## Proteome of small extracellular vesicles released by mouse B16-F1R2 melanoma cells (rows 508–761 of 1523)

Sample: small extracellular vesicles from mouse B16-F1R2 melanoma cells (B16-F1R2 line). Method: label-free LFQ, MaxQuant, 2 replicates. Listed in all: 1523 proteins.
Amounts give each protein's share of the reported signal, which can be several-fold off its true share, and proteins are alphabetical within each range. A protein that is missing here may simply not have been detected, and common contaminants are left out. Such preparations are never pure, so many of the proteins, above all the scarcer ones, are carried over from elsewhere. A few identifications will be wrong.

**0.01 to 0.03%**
gene	accession	name
Abca3	Q8R420	Phospholipid-transporting ATPase ABCA3
Abcc2	Q8VI47	ATP-binding cassette sub-family C member 2
Acp2	P24638	Lysosomal acid phosphatase
Actr3	Q99JY9	Actin-related protein 3
Acvr2a	P27038	Activin receptor type-2A
Adk	P55264	Adenosine kinase
Akr1b1	P45376	Aldo-keto reductase family 1 member B1
Aldh9a1	Q9JLJ2	4-trimethylaminobutyraldehyde dehydrogenase
Ano6	Q6P9J9	Anoctamin-6
Anxa6	F8WIT2	Annexin
Anxa7	Q07076	Annexin A7
Ap2b1	Q9DBG3	AP-2 complex subunit beta
Arf4	P61750	ADP-ribosylation factor 4
Arhgdib	Q61599	Rho GDP-dissociation inhibitor 2
Atp11c	Q9QZW0	Phospholipid-transporting ATPase 11C
Atp5f1a	Q03265	ATP synthase F(1) complex subunit alpha, mitochondrial
Atp6ap2	Q9CYN9	Renin receptor
Atp6v0a2	P15920	V-type proton ATPase 116 kDa subunit a 2
Atp9a	O70228	Probable phospholipid-transporting ATPase IIA
B4gat1	Q8BWP8	Beta-1,4-glucuronyltransferase 1
Bace1	P56818	Beta-secretase 1
Bag5	Q8CI32	BAG family molecular chaperone regulator 5
Banf1	O54962	Barrier-to-autointegration factor
Blvrb	Q923D2	Flavin reductase (NADPH)
Ca6	P18761	Carbonic anhydrase 6
Cadm1	Q8R5M8	Cell adhesion molecule 1
Canx	P35564	Calnexin
Cap1	P40124	Adenylyl cyclase-associated protein 1
Capn5	O08688	Calpain-5
Capza1	P47753	F-actin-capping protein subunit alpha-1
Casq1	O09165	Calsequestrin-1
Cct7	P80313	T-complex protein 1 subunit eta
Cd37	Q61470	Leukocyte antigen CD37
Cdk2	P97377	Cyclin-dependent kinase 2
Cerk	Q8K4Q7	Ceramide kinase
Chmp1a	Q921W0	Charged multivesicular body protein 1a
Chmp1b1/Chmp1b2	Q99LU0	Charged multivesicular body protein 1B1
Chmp2b	Q8BJF9	Charged multivesicular body protein 2b
Chp1	P61022	Calcineurin B homologous protein 1
Cib1	Q9Z0F4	Calcium and integrin-binding protein 1
Ckb	Q04447	Creatine kinase B-type
Clcn6	O35454	H(+)/Cl(-) exchange transporter 6
Clic1	Q9Z1Q5	Chloride intracellular channel protein 1
Col6a2	Q02788	Collagen alpha-2(VI) chain
Cpd	O89001	Carboxypeptidase D
Csnk2b	P67871	Casein kinase II subunit beta
Csrp1	P97315	Cysteine and glycine-rich protein 1
Ctsb	P10605	Cathepsin B
Ctsz	Q9WUU7	Cathepsin Z
Ddx3x	Q62167	ATP-dependent RNA helicase DDX3X
Dgcr2	P98154	Integral membrane protein DGCR2/IDD
Dlgap4	B1AZP2	Disks large-associated protein 4
Dnajc7	Q9QYI3	DnaJ homolog subfamily C member 7
Dstn	Q9R0P5	Destrin
Ehd4	Q9EQP2	EH domain-containing protein 4
Eif5a	P63242	Eukaryotic translation initiation factor 5A-1
Elob	P62869	Elongin-B
Ext1	P97464	Exostosin-1
Fabp5	Q05816	Fatty acid-binding protein 5
Farp1	F8VPU2	FERM, ARHGEF and pleckstrin domain-containing protein 1
Fermt3	Q8K1B8	Fermitin family homolog 3
Fkbp4	P30416	Peptidyl-prolyl cis-trans isomerase FKBP4
Fv4	P11370	Retrovirus-related Env polyprotein from Fv-4 locus
Gabarapl1	Q8R3R8	Gamma-aminobutyric acid receptor-associated protein-like 1
Galk1	Q9R0N0	Galactokinase
Gfpt1	P47856	Glutamine--fructose-6-phosphate aminotransferase [isomerizing] 1
Gga2	Q6P5E6	ADP-ribosylation factor-binding protein GGA2
Gjc3	Q921C1	Gap junction gamma-3 protein
Gsta1/Gsta3/Gsta2	P13745	Glutathione S-transferase A1
H1-4/H1-1	P43274	Histone H1.4
Hexa	P29416	Beta-hexosaminidase subunit alpha
Hspa13	Q8BM72	Heat shock 70 kDa protein 13
Hspa4	Q61316	Heat shock 70 kDa protein 4
Iqgap3	F8VQ29	IQ motif containing GTPase activating protein 3
Itfg1	Q99KW9	T-cell immunomodulatory protein
Itgav	P43406	Integrin alpha-V
Kidins220	E9Q9B7	Kinase D-interacting substrate of 220 kDa
Lamb2	Q61292	Laminin subunit beta-2
Laptm4b	Q91XQ6	Lysosomal-associated transmembrane protein 4B
Ldhb	P16125	L-lactate dehydrogenase B chain
Ldlrad3	A2AR95	Low-density lipoprotein receptor class A domain-containing protein 3
Lgals1	P16045	Galectin-1
Lgr4	A2ARI4	Leucine-rich repeat-containing G-protein coupled receptor 4
Lhfpl2	Q8BGA2	LHFPL tetraspan subfamily member 2 protein
Lmbrd2	Q8C561	G-protein coupled receptor-associated protein LMBRD2
Lnpep	Q8C129	Leucyl-cystinyl aminopeptidase
Lpcat2	Q8BYI6	Lysophosphatidylcholine acyltransferase 2
Lrp5	Q91VN0	Low-density lipoprotein receptor-related protein 5
Lyn	P25911	Tyrosine-protein kinase Lyn
Map1lc3b	Q9CQV6	Microtubule-associated protein 1 light chain 3 beta
Mif	P34884	Macrophage migration inhibitory factor
Mink1	Q9JM52	Misshapen-like kinase 1
Mthfd1	Q922D8	C-1-tetrahydrofolate synthase, cytoplasmic
Mxra8	Q9DBV4	Matrix remodeling-associated protein 8
Nrcam	Q810U4	Neuronal cell adhesion molecule
Pcbp2	Q61990	Poly(rC)-binding protein 2
Pdf	S4R2K0	Peptide deformylase, mitochondrial
Pebp1	P70296	Phosphatidylethanolamine-binding protein 1
Pgd	Q9DCD0	6-phosphogluconate dehydrogenase, decarboxylating
Pgm1	Q9D0F9	Phosphoglucomutase-1
Plscr1	Q9JJ00	Phospholipid scramblase 1
Plscr3	Q9JIZ9	Phospholipid scramblase 3
Ppp1ca	P62137	Serine/threonine-protein phosphatase PP1-alpha catalytic subunit
Ppp2ca/Ppp2cb	P63330	Serine/threonine-protein phosphatase 2A catalytic subunit alpha isoform
Prdx6	O08709	Peroxiredoxin-6
Psat1	Q99K85	Phosphoserine aminotransferase
Psen1	P49769	Presenilin-1
Psmc1	P62192	26S proteasome regulatory subunit 4
Psmc3	O88685	26S proteasome regulatory subunit 6A
Psmc4	P54775	26S proteasome regulatory subunit 6B
Psmc5	P62196	26S proteasome regulatory subunit 8
Psmc6	P62334	26S proteasome regulatory subunit 10B
Psmd2	Q8VDM4	26S proteasome non-ATPase regulatory subunit 2
Ptgir	P43252	Prostacyclin receptor
Ptp4a1	Q63739	Protein tyrosine phosphatase type IVA 1
Ptpmt1	Q66GT5	Phosphatidylglycerophosphatase and protein-tyrosine phosphatase 1
Pvr	Q8K094	Poliovirus receptor
Rab1b	Q9D1G1	Ras-related protein Rab-1B
Rab21	P35282	Ras-related protein Rab-21
Rab22a	P35285	Ras-related protein Rab-22A
Rab27a	Q9ERI2	Ras-related protein Rab-27A
Rab34	Q64008	Ras-related protein Rab-34
Rab35	Q6PHN9	Ras-related protein Rab-35
Rab5a	Q9CQD1	Ras-related protein Rab-5A
Rab5b	P61021	Ras-related protein Rab-5B
Rab8a	P55258	Ras-related protein Rab-8A
Rab9a	Q9R0M6	Ras-related protein Rab-9A
Rala	P63321	Ras-related protein Ral-A
Rap2a	Q80ZJ1	Ras-related protein Rap-2a
Rgn	Q64374	Regucalcin
Rhbdf1	Q6PIX5	Inactive rhomboid protein 1
Rnf19a	P50636	E3 ubiquitin-protein ligase RNF19A
Rpl13a	P19253	Large ribosomal subunit protein uL13
Rpl18a	P62717	Large ribosomal subunit protein eL20
Rpl21	O09167	Large ribosomal subunit protein eL21
Rpl27	P61358	Large ribosomal subunit protein eL27
Rpl8	P62918	Large ribosomal subunit protein uL2
Rplp0	P14869	Large ribosomal subunit protein uL10
Rps16	P14131	Small ribosomal subunit protein uS9
Rps18	P62270	Small ribosomal subunit protein uS13
Rps26	P62855	Small ribosomal subunit protein eS26
Rps3	P62908	Small ribosomal subunit protein uS3
Rps3a	P97351	Small ribosomal subunit protein eS1
Rras2	P62071	Ras-related protein R-Ras2
Rrm1	P07742	Ribonucleoside-diphosphate reductase large subunit
Scpep1	Q920A5	Retinoid-inducible serine carboxypeptidase
Sema6d	Q76KF0	Semaphorin-6D
Septin2	P42208	Septin-2
Septin9	Q80UG5	Septin-9
Slc15a4	Q91W98	Solute carrier family 15 member 4
Slc23a2	Q9EPR4	Solute carrier family 23 member 2
Slc25a5	P51881	ADP/ATP translocase 2
Slc2a3	P32037	Solute carrier family 2, facilitated glucose transporter member 3
Slc2a5	Q9WV38	Solute carrier family 2, facilitated glucose transporter member 5
Slc30a1	Q60738	Proton-coupled zinc antiporter SLC30A1
Slc4a4	O88343	Electrogenic sodium bicarbonate cotransporter 1
Slc6a8	Q8VBW1	Sodium- and chloride-dependent creatine transporter 1
Slc7a11	Q9WTR6	Cystine/glutamate transporter
Slc7a6	Q8BGK6	Y+L amino acid transporter 2
Snd1	Q78PY7	Staphylococcal nuclease domain-containing protein 1
Snx12	O70493	Sorting nexin-12
Snx27	Q3UHD6	Sorting nexin-27
Spart	Q8R1X6	Spartin
Spg21	Q9CQC8	Maspardin
Sppl2a	Q9JJF9	Signal peptide peptidase-like 2A
Srebf1	Q9WTN3	Sterol regulatory element-binding protein 1
Stambp	Q9CQ26	STAM-binding protein
Stard3	Q61542	StAR-related lipid transfer protein 3
Stxbp2	Q64324	Syntaxin-binding protein 2
Syt11	Q9R0N3	Synaptotagmin-11
Taok1	Q5F2E8	Serine/threonine-protein kinase TAO1
Tgoln1/Tgoln2	Q62313	Trans-Golgi network integral membrane protein 1
Thbs4	Q9Z1T2	Thrombospondin-4
Tinagl1	Q99JR5	Tubulointerstitial nephritis antigen-like
Tm9sf3	Q9ET30	Transmembrane 9 superfamily member 3
Tmbim1	Q8BJZ3	Protein lifeguard 3
Tmed10	Q9D1D4	Transmembrane emp24 domain-containing protein 10
Tmem127	Q8BGP5	Transmembrane protein 127
Tmem131	O70472	Transmembrane protein 131
Tmem181a	Q3U3W2	Transmembrane protein 181A
Tmem185b/Tmem185a	Q8R3R5	Transmembrane protein 185B
Tmem248	Q3TBN1	Transmembrane protein 248
Tmem9b	Q9JJR8	Transmembrane protein 9B
Tnfrsf10b	Q9QZM4	Tumor necrosis factor receptor superfamily member 10B
Tnik	P83510	Traf2 and NCK-interacting protein kinase
Tpp2	Q64514	Tripeptidyl-peptidase 2
Traf4	Q61382	TNF receptor-associated factor 4
Trpv2	Q9WTR1	Transient receptor potential cation channel subfamily V member 2
Ttn	A2ASS6	Titin
Ube2l3	P68037	Ubiquitin-conjugating enzyme E2 L3
Ube2n	P61089	Ubiquitin-conjugating enzyme E2 N
Ube2v1/Ube2v2	Q9CZY3	Ubiquitin-conjugating enzyme E2 variant 1
Ubtd1	Q91WB7	Ubiquitin domain-containing protein 1
Uevld	Q3U1V6	Ubiquitin-conjugating enzyme E2 variant 3
Ugp2	Q91ZJ5	UTP--glucose-1-phosphate uridylyltransferase
Unc5b	Q8K1S3	Netrin receptor UNC5B
Vamp4	O70480	Vesicle-associated membrane protein 4
Vangl1	Q80Z96	Vang-like protein 1
Vcp	Q01853	Transitional endoplasmic reticulum ATPase
Vdac2	Q60930	Non-selective voltage-gated ion channel VDAC2
Vps25	Q9CQ80	Vacuolar protein-sorting-associated protein 25
Vps36	Q91XD6	Vacuolar protein-sorting-associated protein 36
Ybx1	P62960	Y-box-binding protein 1
Yes1	Q04736	Tyrosine-protein kinase Yes
Zc3hav1	Q3UPF5	Zinc finger CCCH-type antiviral protein 1
Zdhhc5	Q8VDZ4	Palmitoyltransferase ZDHHC5

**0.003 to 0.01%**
gene	protein id	description
Abcb6	Q9DC29	ATP-binding cassette sub-family B member 6
Ap2a1	P17426	AP-2 complex subunit alpha-1
Arrdc1	Q99KN1	Arrestin domain-containing protein 1
Atp6v1e1	P50518	V-type proton ATPase subunit E 1
Atrnl1	Q6A051	Attractin-like protein 1
Capza2	P47754	F-actin-capping protein subunit alpha-2
Cdip1	Q9DB75	Cell death-inducing p53-target protein 1
Clta	O08585	Clathrin light chain A
Ctdsp2	Q8BX07	Carboxy-terminal domain RNA polymerase II polypeptide A small phosphatase 2
Ctdspl	P58465	CTD small phosphatase-like protein
Cyb5r3	Q9DCN2	NADH-cytochrome b5 reductase 3
Cyfip1	Q7TMB8	Cytoplasmic FMR1-interacting protein 1
Dcbld2	Q91ZV3	Discoidin, CUB and LCCL domain-containing protein 2
Eef1g	Q9D8N0	Elongation factor 1-gamma
Eloc	P83940	Elongin-C
Erbb3	Q61526	Receptor tyrosine-protein kinase erbB-3
Ext2	P70428	Exostosin-2
Fmnl2	A2APV2	Formin-like protein 2
Gamt	O35969	Guanidinoacetate N-methyltransferase
Gprc5b	Q923Z0	G-protein coupled receptor family C group 5 member B
Hspa1l	P16627	Heat shock 70 kDa protein 1-like
Irgm1	Q5NCB5	
Itgb3	O54890	Integrin beta-3
Lamtor3	O88653	Ragulator complex protein LAMTOR3
Lin7c	O88952	Protein lin-7 homolog C
Mbp	P04370	Myelin basic protein
Mdh2	P08249	Malate dehydrogenase, mitochondrial
Mlf2	Q99KX1	Myeloid leukemia factor 2
Ninj1	O70131	Ninjurin-1
Nptn	P97300	Neuroplastin
Panx1	Q9JIP4	Pannexin-1
Ppic	P30412	Peptidyl-prolyl cis-trans isomerase C
Prkaca	P05132	cAMP-dependent protein kinase catalytic subunit alpha
Ptpn23	Q6PB44	Tyrosine-protein phosphatase non-receptor type 23
Rnf128	Q9D304	E3 ubiquitin-protein ligase RNF128
Rpl32	P62911	Large ribosomal subunit protein eL32
Rpl5	P47962	Large ribosomal subunit protein uL18
Rps11	P62281	Small ribosomal subunit protein uS17
Rps25	P62852	Small ribosomal subunit protein eS25
Scarf2	P59222	Scavenger receptor class F member 2
Septin7	O55131	Septin-7
Slc39a10	Q6P5F6	Zinc transporter ZIP10
Slc39a6	Q8C145	Zinc transporter ZIP6
Slc44a1	Q6X893	Choline transporter-like protein 1
Sparc	P07214	SPARC
Stip1	Q60864	Stress-induced-phosphoprotein 1
Tmc6	Q7TN60	Transmembrane channel-like protein 6
Txn	P10639	Thioredoxin